== Rassf5 (Ras association domain-containing protein 5) in Mus musculus ==

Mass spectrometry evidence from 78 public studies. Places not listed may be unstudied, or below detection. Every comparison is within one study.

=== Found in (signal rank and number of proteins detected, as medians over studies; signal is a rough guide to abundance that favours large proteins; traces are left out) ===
CD4+ T cells — no. 2000 of 6100 (9 studies, middle half 1700 to 2400)
spleen T cells — no. 1600 of 3300 (1 study)
activated splenocytes — no. 2000 of 5000 (1 study)
marginal zone B cells — no. 2100 of 4900 (1 study)
splenic marginal zone B cells — no. 2100 of 4900 (1 study)
blood myeloid cells — no. 2400 of 6000 (1 study)
T cells — no. 2500 of 6100 (3 studies, 2400 to 3400)
CD8+ T cells — no. 2700 of 6800 (10 studies, middle half 1400 to 3400)
naive CD4+ T cells — no. 2000 of 3800 (3 studies, 1900 to 2900)
blood basophils — no. 2000 of 3700 (1 study)
Hoxb8-derived neutrophils — no. 2100 of 3900 (1 study)
bone marrow neutrophils — no. 2200 of 4200 (1 study)
lymph node T cells — no. 2900 of 7000 (1 study)
naive CD8+ T cells — no. 2400 of 4700 (2 studies)
natural killer cells — no. 2400 of 4600 (1 study)
Th17 cells — no. 2400 of 4600 (2 studies, 1900 to 3000)
thymus — no. 3300 of 7900 (2 studies, 2500 to 4000)
Th2 cells — no. 3100 of 7200 (2 studies, 3000 to 3200)
IMG microglial cells — no. 3400 of 8300 (1 study)
late 1-cell embryo — no. 2700 of 5200 (2 studies, 2400 to 3100)
MII oocytes — no. 2800 of 5200 (2 studies, 2700 to 2900)
synovial fluid cells — no. 2200 of 3100 (1 study)
B cells — no. 3200 of 6800 (2 studies, 2400 to 4000)
spleen — no. 3300 of 7100 (6 studies, 2100 to 5000)
striatum — no. 3400 of 7200 (2 studies, 3100 to 3600)
spleen B cells — no. 3100 of 5900 (2 studies, 2700 to 3400)
cytotoxic T cells — no. 3400 of 6600 (5 studies, 2500 to 3600)
γδT17 cells — no. 3400 of 6100 (1 study)
lung neutrophils — no. 2800 of 4200 (1 study)
T-cell blasts — no. 2900 of 4100 (1 study)
mast cells — no. 3700 of 6600 (1 study)
microglia — no. 4000 of 6500 (4 studies, 3700 to 5700)
splenic red pulp macrophages — no. 4200 of 6400 (1 study)
bone marrow-derived macrophages — no. 4600 of 7800 (1 study)
forearm bone — no. 4200 of 6400 (1 study)
mini-oocytes — no. 4100 of 6000 (1 study)
bone marrow inflammatory monocytes — no. 4400 of 6700 (1 study)
lung fibroblasts — no. 4700 of 7100 (1 study)
spinal cord macrophages — no. 5100 of 8400 (1 study)
dorsal root ganglion — no. 5400 of 8800 (2 studies, 4600 to 6200)
BV-2 cells — no. 5600 of 8100 (1 study)

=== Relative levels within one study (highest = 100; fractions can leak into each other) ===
MII oocytes 100, late 1-cell embryo 68, late 2-cell embryo 57, 4-cell embryo 53, down to morula 13

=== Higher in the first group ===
MYCi361 vs untreated, both activated [primary B cells from mouse lymph nodes]: 1.6-fold (n=3)
day 4 neutrophils vs day 0 progenitors, control cells [neutrophils differentiated from mouse Hoxb8 cells for 4 days vs mouse Hoxb8 cell-derived progenitors, before differentiation]: 3.9-fold (n=3)
32 °C vs 37 °C, both in 350 mOsm/l medium [quiescent primary lung fibroblasts from mice, grown to confluence in culture]: 1.3-fold (n=2)
4F mini-oocytes (day 21) vs in vivo fully grown oocytes [oocyte-like cells (mini-oocytes) induced in culture from mouse embryonic stem cells vs fully grown oocytes collected from ovaries of mice]: 1.5-fold (n=3)
imiquimod with vehicle gel vs vehicle gel only [back skin of adult mice]: 2.7-fold (n=6)
4 weeks vs 1 week of age [spleen of C57BL/6J mice]: 2.5-fold (n=10)

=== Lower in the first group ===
LPS + IL-4 stimulation vs naive [primary B cells from mouse lymph nodes, activated in culture]: 5.6-fold (n=3)
activated vs naive [primary B cells from mouse lymph nodes]: 4.1-fold (n=3)
LPS and IL-4 (24 h) vs naive [CD19+ B cells sorted from lymph nodes of adult C57BL/6 mice]: 2.8-fold (n=3)
anti-CD40 (40 h) vs naive [B cells purified from lymph nodes of adult C57BL/6 mice]: 1.9-fold (n=3)
anti-CD40 + IL-4 (40 h) vs naive [B cells purified from lymph nodes of adult C57BL/6 mice]: 3.5-fold (n=3)
anti-IgM (40 h) vs naive [B cells purified from lymph nodes of adult C57BL/6 mice]: 2.7-fold (n=3)
anti-IgM + anti-CD40 (40 h) vs naive [B cells purified from lymph nodes of adult C57BL/6 mice]: 3.9-fold (n=3); this study has 2 more such comparisons
CD3/CD28 activation for 48 h vs non-stimulated, empty vector [primary CD4+ T cells from mice transduced with an empty vector]: 1.6-fold (n=4)
CD3/CD28 stimulation for 48 h vs not stimulated, Foxk1 knockout [CD8+ T cells from wild-type mice]: 2.5-fold (n=4)
24 h activation with anti-CD3/CD28 vs resting, young mice [naive CD4+ T cells purified from spleens of mice]: 1.6-fold (n=3)

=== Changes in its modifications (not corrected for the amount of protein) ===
S177 phosphorylation (Q5EBH1): 32 °C vs 37 °C, both in 350 mOsm/l medium [quiescent primary lung fibroblasts from mice, grown to confluence in culture]: 1.5-fold higher (n=2)